# glutamine--tRNA ligase (EGM_10673), Macaca fascicularis [A0A2K5V8W0]

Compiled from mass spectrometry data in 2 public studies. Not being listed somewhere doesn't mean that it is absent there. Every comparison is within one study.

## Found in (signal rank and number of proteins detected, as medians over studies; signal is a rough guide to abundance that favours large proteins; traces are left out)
• spinal cord: #1600 of 5200 (1 study)
• liver: #1500 of 4300 (1 study)
• cerebral cortex: #1800 of 5300 (1 study)